## Metabolites identified in human vaginal fluid by positive-mode LC-MS/MS

Human vaginal fluid was analysed as one of a panel of biological reference materials by untargeted liquid chromatography with tandem mass spectrometry in positive ion mode. Compounds were named by matching their fragmentation spectra against spectral libraries. This gives tentative identities for detectable small molecules rather than a full inventory of the fluid.

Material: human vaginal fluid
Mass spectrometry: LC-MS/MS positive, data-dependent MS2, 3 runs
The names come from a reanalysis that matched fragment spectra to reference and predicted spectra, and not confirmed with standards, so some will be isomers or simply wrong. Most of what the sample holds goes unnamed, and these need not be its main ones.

2,5-Bis(acetylamino)pentanoic acid [identified in 3 of 3 runs]
3-Chlorotyrosine [identified in 3 of 3 runs]
Arginine [identified in 3 of 3 runs]
Asp-Phe [identified in 3 of 3 runs]
Asparaginyl-phenylalanine [identified in 3 of 3 runs]
Benzoylcarnitine [identified in 3 of 3 runs]
Biopterin [identified in 3 of 3 runs]
Citrulline [identified in 3 of 3 runs]
Glutamic acid [identified in 3 of 3 runs]
Gly-Tyr [identified in 3 of 3 runs]
Glycyl-phenylalanine [identified in 3 of 3 runs]
Methionine sulfoxide [identified in 3 of 3 runs]
N-Acetylcarnosine [identified in 3 of 3 runs]
N-Acetylmuramic acid [identified in 3 of 3 runs]
pyroGlu-Pro [identified in 3 of 3 runs]
Thr-Phe [identified in 3 of 3 runs]
Thr-Pro [identified in 3 of 3 runs]
Tyrosine [identified in 3 of 3 runs]
Uracil [identified in 3 of 3 runs]
2-Furoylglycine [identified in 2 of 3 runs]
4-Acetamidobenzoic acid [identified in 2 of 3 runs]
Ala-Gln [identified in 2 of 3 runs]
Glutamine [identified in 2 of 3 runs]
Kynurenine [identified in 2 of 3 runs]
N1-Acetylspermine [identified in 2 of 3 runs]
Pantothenic acid [identified in 2 of 3 runs]
Phe-Gln [identified in 2 of 3 runs]
Phenylacetylglutamic acid [identified in 2 of 3 runs]
Phenylacetylglutamine [identified in 2 of 3 runs]
Phosphocholine [identified in 2 of 3 runs]
SDMA [identified in 2 of 3 runs]
Thymine [identified in 2 of 3 runs]
Tyrosyl-proline [identified in 2 of 3 runs]
Urocanic acid [identified in 2 of 3 runs]
Val-Pro-Pro [identified in 2 of 3 runs]

Amino acids and many short peptides such as Gly-Tyr, Thr-Pro and pyroGlu-Pro are numerous among the matches, consistent with protein breakdown in a secretion rich in host and microbial proteases. N-Acetylmuramic acid is a building block of bacterial peptidoglycan and likely reflects the resident vaginal microbiota, while 3-chlorotyrosine is a product of neutrophil myeloperoxidase. Library matching often cannot tell isomers apart, so the exact sequences of the dipeptides are tentative.